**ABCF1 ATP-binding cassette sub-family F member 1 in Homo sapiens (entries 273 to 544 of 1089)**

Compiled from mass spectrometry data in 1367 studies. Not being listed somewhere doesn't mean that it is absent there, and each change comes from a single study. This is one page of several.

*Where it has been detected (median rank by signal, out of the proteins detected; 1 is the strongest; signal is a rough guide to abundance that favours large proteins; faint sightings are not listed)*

• RD cells  #1100 of 7700 (2 studies, 590 to 1500)
• MKN cells  #570 of 2200 (1 study)
• gastric cancer cell lines  #1000 of 7500 (1 study)
• PC-3 cells  #920 of 5800 (10 studies, middle half 770 to 1200)
• A549-hACE2 cells (Homo sapiens with Severe acute respiratory syndrome coronavirus 2)  #990 of 6700 (1 study)
• ChiPS4 cells  #750 of 3900 (1 study)
• A549-hACE2 cells  #990 of 6700 (1 study)
• 451Lu cells  #760 of 4000 (1 study)
• pleura  #900 of 5500 (1 study)
• colon organoids  #900 of 5400 (2 studies, 840 to 950)
• HEK293T cells  #860 of 4900 (49 studies, middle half 670 to 1000)
• MOLT-16 cells  #710 of 3400 (1 study)
• T cells  #790 of 4200 (6 studies, 250 to 1000)
• CD3+ T cells  #680 of 3100 (1 study)
• HMC3 cells  #1100 of 8100 (2 studies, 720 to 1500)
• HD-MB03 cells  #800 of 4300 (2 studies, 710 to 900)
• NT2 cells  #960 of 6100 (2 studies, 610 to 1300)
• MCF10A cells  #920 of 5600 (9 studies, middle half 890 to 1500)
• urothelial tumor cells  #750 of 3700 (1 study)
• MCF7 cells  #810 of 4200 (35 studies, middle half 740 to 920)
• BE(2)-C cells  #920 of 5400 (2 studies, 770 to 1100)
• VCaP cells  #990 of 6300 (2 studies, 400 to 1600)
• SeAx cells  #740 of 3500 (1 study)
• A549 cells  #980 of 6200 (31 studies, middle half 780 to 1300)
• activated CD4+ T cells  #740 of 3400 (1 study)
• cervical squamous cell carcinoma cells  #1000 of 6300 (1 study)
• induced regulatory T cells  #740 of 3500 (1 study)
• A431 cells  #990 of 6200 (4 studies, 460 to 1300)
• A2780 cells  #980 of 6100 (4 studies, 640 to 2000)
• H4 cells  #900 of 5100 (1 study)
• PEER cells  #730 of 3400 (1 study)
• stem cell-derived cardiomyocyte aggregates  #790 of 4000 (1 study)
• Caco-2 cells  #880 of 4900 (6 studies, 270 to 1500)
• iPSC-derived astrocytes (Homo sapiens with JC polyomavirus)  #1100 of 7600 (1 study)
• OVSAHO cells  #900 of 5000 (1 study)
• CCRF-CEM cells  #770 of 3600 (1 study)
• pancreatic neuroendocrine neoplasm  #1100 of 7000 (1 study)
• mammary epithelial and breast cancer cell lines  #840 of 4300 (1 study)
• T47D cells  #840 of 4300 (8 studies, middle half 720 to 1000)
• DLD-1 cells  #790 of 3800 (9 studies, middle half 770 to 850)
• U-87 MG cells  #1100 of 7900 (2 studies, 810 to 1500)
• SK-MEL-2 cells  #1000 of 6600 (1 study)
• T24 cells  #980 of 5700 (3 studies, 600 to 1200)
• memory T cells  #960 of 5500 (1 study)
• NCI-H838 cells  #730 of 3100 (1 study)
• KCNR cells  #1200 of 8700 (1 study)
• fibroblasts  #990 of 5700 (6 studies, 580 to 2200)
• MKL-1 cells (Homo sapiens with Merkel cell polyomavirus)  #820 of 3900 (1 study)
• SK-OV-3 cells  #870 of 4400 (4 studies, 800 to 1200)
• H4 neuroglioma cells  #770 of 3500 (1 study)
• TT cells  #1200 of 8100 (1 study)
• hCMEC/D3 cells  #980 of 5500 (2 studies, 960 to 1000)
• Calu-3 cells  #1100 of 7400 (2 studies, 1100 to 1200)
• iPSC-derived podocytes  #780 of 3400 (1 study)
• NT2-D1 cells  #930 of 4800 (1 study)
• gingival fibroblasts (Homo sapiens with Human alphaherpesvirus 1)  #960 of 5200 (1 study)
• dermal lymphatic endothelial cells  #910 of 4600 (1 study)
• trophectoderm stem cells  #740 of 3000 (1 study)
• SK-MEL-28 cells  #1100 of 7000 (2 studies, 610 to 1600)
• A549 cells (Homo sapiens with Influenza B virus)  #1000 of 5300 (1 study)
• vertebra bone marrow  #1000 of 5400 (1 study)
• N/TERT keratinocytes  #940 of 4700 (1 study)
• bladder cancer cell lines  #960 of 4900 (1 study)
• HEK293T cells (Homo sapiens with Severe acute respiratory syndrome coronavirus 2)  #1000 of 5200 (1 study)
• PANC-1 and stellate cell co-culture  #640 of 2200 (1 study)
• brain endothelial cells  #1300 of 8500 (1 study)
• triple-negative breast cancer cells  #660 of 2300 (1 study)
• LPS141 cells  #1100 of 6600 (1 study)
• LOUCY cells  #830 of 3600 (1 study)
• Huh7 cells  #1200 of 7200 (11 studies, middle half 810 to 1300)
• HUVEC  #1100 of 6000 (7 studies, 530 to 1400)
• midbrain organoids  #1100 of 6300 (1 study)
• regulatory T cells  #780 of 3100 (1 study)
• AML blasts  #1100 of 5800 (2 studies, 840 to 1300)
• PSN1 cells  #1300 of 8900 (1 study)
• CHLA-266 cells  #740 of 2700 (1 study)
• kidney endothelial cells  #1300 of 8500 (1 study)
• MCF7-TR cells  #510 of 1300 (1 study)
• dermal microvascular endothelial cells  #1200 of 6700 (2 studies, 960 to 1400)
• synovial membrane  #1200 of 7000 (1 study)
• KM12C cells  #1200 of 6800 (1 study)
• pericytes  #1200 of 6500 (1 study)
• A375 cells  #1100 of 5800 (15 studies, middle half 790 to 1200)
• colorectal cancer organoids  #1100 of 6200 (3 studies, 750 to 1700)
• organotypic epidermis  #1200 of 6700 (1 study)
• bone marrow plasma cells  #1000 of 4900 (2 studies, 820 to 1200)
• cholangiocytes  #1300 of 7500 (1 study)
• ALL-SIL cells  #840 of 3300 (1 study)
• iPSC-derived astrocytes  #1200 of 6800 (4 studies, 1000 to 2700)
• lung endothelial cells  #1400 of 8500 (1 study)
• valve interstitial cells  #1300 of 7600 (1 study)
• AsPC-1 cells  #1100 of 5300 (2 studies, 1000 to 1100)
• DKFZ-BT66 cells  #1100 of 5700 (1 study)
• embryo  #510 of 1200 (1 study)
• UMRC-2 cells  #720 of 2400 (1 study)
• PeTa cells  #900 of 3700 (1 study)
• blood outgrowth endothelial cells  #1400 of 8300 (1 study)
• JSQ-3 cells  #850 of 3300 (1 study)
• H226 cells  #830 of 3100 (1 study)
• aortic endothelial cells  #1200 of 6100 (2 studies, 1100 to 1200)
• ARPE-19 cells  #1200 of 6600 (2 studies, 1100 to 1300)
• cultured breast cell line  #1200 of 6900 (1 study)
• medulloblastoma tumor  #1400 of 8300 (1 study)
• telencephalic organoids  #1100 of 5900 (1 study)
• HCA2 fibroblasts  #660 of 2000 (1 study)
• thymus  #830 of 3100 (1 study)
• HaCaT cells  #1000 of 4900 (6 studies, 680 to 1200)
• liver endothelial cells  #1400 of 8400 (1 study)
• low-grade serous ovarian carcinoma cell lines  #1100 of 5500 (1 study)
• liver sinusoidal endothelial cells  #1200 of 6800 (1 study)
• BEAS-2B cells  #760 of 2500 (3 studies, 590 to 1500)
• Tig120 fibroblasts  #890 of 3500 (1 study)
• BJ-5ta cells  #1200 of 6400 (1 study)
• BLM cells  #1300 of 7700 (1 study)
• SK-HEP-1 cells  #920 of 3600 (1 study)
• IMR-32 cells  #860 of 3200 (1 study)
• exocrine pancreas  #1200 of 5800 (2 studies, 990 to 1300)
• meibomian gland carcinoma cells  #950 of 3800 (1 study)
• induced neurons  #1300 of 6700 (4 studies, 1100 to 1600)
• bone marrow reticulocytes  #650 of 1700 (1 study)
• BxPC-3 cells  #900 of 3300 (3 studies, 900 to 1200)
• SK-N-SH cells (Homo sapiens with Japanese encephalitis virus)  #880 of 3200 (1 study)
• cerebral organoids  #1100 of 5400 (9 studies, middle half 1100 to 1700)
• HCT116 cells  #1100 of 5300 (33 studies, middle half 900 to 1400)
• HFE cells  #640 of 1700 (1 study)
• dermal fibroblasts  #1200 of 5700 (9 studies, middle half 960 to 1500)
• cardiac endothelial cells  #1400 of 8400 (1 study)
• intestinal epithelial cell monolayers  #1200 of 5500 (1 study)
• SQ20B cells  #890 of 3200 (1 study)
• cortical organoids  #1100 of 4900 (4 studies, 520 to 1600)
• THP-1 cells (Homo sapiens with Semliki Forest virus)  #1100 of 4900 (1 study)
• AGS cells  #1100 of 5300 (3 studies, 1000 to 1300)
• blood  #920 of 3400 (1 study)
• Burkitt lymphoma tumor  #1100 of 4900 (1 study)
• SiHa cells (Homo sapiens with Human papillomavirus type 16)  #990 of 3900 (1 study)
• VL-17A cells  #1200 of 6100 (1 study)
• IGROV1 cells  #1100 of 5200 (1 study)
• ACH-3P cells  #810 of 2600 (1 study)
• medulloblastoma  #1400 of 7700 (2 studies, 1300 to 1500)
• HFF-1 cells  #1100 of 4700 (4 studies, 1000 to 1400)
• THP-1 macrophages (Homo sapiens with Vaccinia virus)  #1400 of 7200 (1 study)
• colon goblet cells  #1300 of 6800 (1 study)
• pancreatic duct-like organoids  #1200 of 5200 (2 studies, 730 to 1600)
• C3A cells  #950 of 3400 (1 study)
• intermediate monocytes  #1000 of 4100 (1 study)
• BPH1 cells  #640 of 1600 (1 study)
• H9 embryonic stem cells  #1100 of 4600 (1 study)
• iPSC-derived neurons  #1300 of 6800 (6 studies, 530 to 2500)
• dental pulp stem cells  #1100 of 4400 (1 study)
• RKO cells  #1200 of 5200 (9 studies, middle half 1000 to 1300)
• bronchial epithelial cells (Homo sapiens with Severe acute respiratory syndrome coronavirus 2)  #1200 of 5400 (1 study)
• pluripotent stem cell-derived neurons  #1000 of 4100 (1 study)
• peripheral blood mononuclear cells  #1300 of 5900 (5 studies, 540 to 2400)
• low-density neutrophils  #940 of 3200 (1 study)
• neural stem cell spheroids  #850 of 2600 (1 study)
• ovarian tumor  #1400 of 7300 (3 studies, 1200 to 1600)
• kidney tubulointerstitium  #1400 of 6800 (1 study)
• SK-N-BE(2)-C cells  #1100 of 4700 (1 study)
• EBC-1 cells  #1400 of 7100 (1 study)
• LS1034 cells  #1500 of 7900 (1 study)
• prostate cancer cells  #1500 of 8400 (2 studies, 1300 to 1700)
• SW1463 cells  #1500 of 8600 (1 study)
• HFF-1 cells (Homo sapiens with Human betaherpesvirus 5)  #1200 of 5100 (1 study)
• pericytes (Homo sapiens with Human immunodeficiency virus 1 with Severe acute respiratory syndrome coronavirus 2)  #1400 of 6500 (1 study)
• RCC4 cells  #1300 of 6300 (1 study)
• KM12SM cells  #1400 of 6700 (1 study)
• pericytes (Homo sapiens with Severe acute respiratory syndrome coronavirus 2)  #1400 of 6500 (1 study)
• MIA PaCa-2 cells  #1200 of 5200 (12 studies, middle half 870 to 1400)
• macrophages  #1000 of 3600 (2 studies, 820 to 1200)
• iPSC-derived cardioids  #1100 of 4600 (1 study)
• astrocytes (Homo sapiens with Human immunodeficiency virus 1 with Severe acute respiratory syndrome coronavirus 2)  #1300 of 5600 (1 study)
• bronchial epithelial cells (Homo sapiens with Severe acute respiratory syndrome-related coronavirus)  #1200 of 5400 (1 study)
• LNCaP AI cells  #1400 of 6700 (1 study)
• SGBS preadipocytes  #860 of 2600 (1 study)
• A375R cells  #1300 of 5600 (1 study)
• pancreatic tumor  #1500 of 7600 (3 studies, 1400 to 1800)
• cancer-associated fibroblasts  #1400 of 6700 (2 studies, 1100 to 1700)
• astrocytes  #1200 of 4800 (2 studies)
• A549 cells (Homo sapiens with Severe acute respiratory syndrome coronavirus 2)  #1100 of 4100 (4 studies, 700 to 1300)
• 2102Ep cells  #960 of 3200 (1 study)
• astrocytes (Homo sapiens with Severe acute respiratory syndrome coronavirus 2)  #1300 of 5600 (1 study)
• THP-1 cells  #1100 of 4400 (20 studies, middle half 810 to 1600)
• brain organoids (Homo sapiens with Oropouche virus)  #1200 of 5200 (1 study)
• AMO-1 cells  #1100 of 3900 (2 studies, 870 to 1300)
• blastocyst  #1300 of 5800 (1 study)
• Ewing sarcoma cells  #1500 of 7300 (1 study)
• SK-N-SH cells (Homo sapiens with West Nile virus)  #970 of 3200 (1 study)
• stratum corneum  #1000 of 3500 (1 study)
• Jurkat cells  #1300 of 5900 (18 studies, middle half 1100 to 1500)
• hepatic stellate cells  #1400 of 6400 (1 study)
• glioblastoma stem cells  #940 of 2900 (2 studies, 620 to 1300)
• iPSC-derived cardiomyocytes  #1200 of 4600 (8 studies, middle half 920 to 1200)
• H460 cells  #1200 of 4800 (2 studies, 460 to 1900)
• endothelial colony forming cells  #1600 of 8300 (1 study)
• skin fibroblasts  #1100 of 4100 (9 studies, middle half 1100 to 1600)
• pancreas  #1000 of 3600 (6 studies, 710 to 2200)
• granulosa cells  #1100 of 4000 (4 studies, 950 to 1900)
• epidermis  #840 of 2300 (3 studies, 790 to 1300)
• DU145 cells  #1400 of 6200 (2 studies, 810 to 2000)
• SU.86.86 cells  #1600 of 7900 (1 study)
• ovarian carcinoma  #1200 of 4400 (1 study)
• NUGC cells  #840 of 2200 (1 study)
• BeWo b30 cells  #1100 of 4000 (1 study)
• SEM cells  #1600 of 8100 (1 study)
• EA.hy926 cells  #1600 of 7900 (2 studies, 1500 to 1700)
• ACHN cells  #1000 of 3400 (1 study)
• lung  #1100 of 4000 (8 studies, middle half 1000 to 1600)
• RMG-1 cells  #910 of 2500 (1 study)
• tonsil  #1300 of 5000 (1 study)
• MAST109 cells  #1700 of 8700 (1 study)
• patient-derived tumoroids  #1500 of 6600 (1 study)
• peripheral blood leukemia cells  #1400 of 5600 (3 studies, 1200 to 1400)
• SK-N-SH cells  #1100 of 3300 (1 study)
• umbilical vein endothelial cells  #1300 of 5400 (5 studies, 830 to 1600)
• RPE1 cells  #1100 of 3800 (4 studies, 570 to 1600)
• ECRF24 cells  #1100 of 3300 (1 study)
• MDA-MB-415 cells  #1200 of 4000 (1 study)
• H292 cells  #760 of 1700 (1 study)
• naive B cells  #1100 of 3300 (2 studies, 910 to 1200)
• adrenal gland  #1500 of 6300 (3 studies, 920 to 2300)
• NUGC-4 cells  #900 of 2300 (1 study)
• CD8+ T cells  #950 of 2600 (3 studies, 810 to 1400)
• RPTEC/TERT1 cells  #1100 of 3300 (2 studies, 870 to 1300)
• A-498 cells  #1400 of 5300 (2 studies, 1200 to 1500)
• keratinocytes  #1200 of 4100 (6 studies, 600 to 1800)
• liver spheroids  #1400 of 5900 (1 study)
• colon cancer cells  #1500 of 6100 (1 study)
• breast  #1500 of 6600 (2 studies, 680 to 2400)
• olfactory neuroepithelial cells  #1000 of 2900 (1 study)
• breast tumor  #1200 of 4100 (7 studies, 950 to 1900)
• pelvis  #1400 of 5400 (1 study)
• diffuse intrinsic pontine glioma cells  #960 of 2600 (1 study)
• UM-UC-3 cells  #1200 of 4100 (2 studies, 590 to 1800)
• limbal epithelial stem cells  #1200 of 4100 (1 study)
• MelJuSo cells  #1300 of 5000 (2 studies, 880 to 1800)
• liver metastasis  #1600 of 7000 (1 study)
• OKF6/TERT1 cells  #1200 of 4100 (1 study)
• blood platelets  #1200 of 3700 (2 studies, 760 to 1500)
• C1R cells  #900 of 2200 (1 study)
• PEO1 cells  #1500 of 6300 (1 study)
• iPSC-derived microglia  #1500 of 6500 (3 studies, 800 to 1900)
• LS174T cells  #1300 of 4700 (2 studies, 1300 to 1400)
• myoblasts  #1000 of 2700 (2 studies, 830 to 1200)
• BT40 cells  #1300 of 4600 (1 study)
• DKFZ-BT40 cells  #1500 of 5600 (1 study)
• CD34+ bone marrow cells  #1200 of 4100 (1 study)
• SNU-387 cells  #1500 of 6300 (2 studies, 1500 to 1600)
• transplanted colon organoids  #1300 of 4700 (1 study)
• melanoma  #1700 of 7300 (3 studies, 130 to 2200)
• KGN cells  #1300 of 4100 (3 studies, 880 to 1500)
• MDA-MB-435 cells  #880 of 2000 (1 study)
• sperm  #1400 of 5000 (5 studies, 750 to 2900)
• HPAC cells  #1300 of 4300 (2 studies, 910 to 1700)
• breast cell lines  #960 of 2300 (1 study)
• foreskin fibroblasts  #1100 of 3000 (3 studies, 490 to 1600)
• bronchial epithelial cells  #1200 of 3700 (3 studies, 1000 to 1800)
• glioblastoma cells  #1400 of 5000 (6 studies, 600 to 2000)
• maternal-fetal contact region  #690 of 1200 (1 study)
• esophagus  #1200 of 3400 (5 studies, 500 to 1400)
• 143B cells  #1300 of 4500 (1 study)
• SUP-T1 cells  #1000 of 2700 (2 studies, 1000 to 1100)
• HFF-1 cells (Homo sapiens with Monkeypox virus)  #1100 of 3000 (1 study)
• peripheral blood leukocytes  #1300 of 4100 (1 study)
• bronchoalveolar lavage fluid  #1400 of 4600 (1 study)
• placenta  #800 of 1600 (1 study)
• A549-ACE2 cells (Homo sapiens with Severe acute respiratory syndrome-related coronavirus)  #1500 of 5700 (1 study)
• lung microvascular endothelial cells  #1400 of 4600 (1 study)
• myoblasts (Homo sapiens with Zika virus)  #1200 of 3300 (1 study)
• skeletal muscle myotubes  #1200 of 3400 (2 studies, 830 to 1600)
• lung tumor  #1400 of 4700 (5 studies, 890 to 3100)
• exocrine pancreas parenchyma  #1000 of 2500 (1 study)
• HPDE cells  #1000 of 2500 (1 study)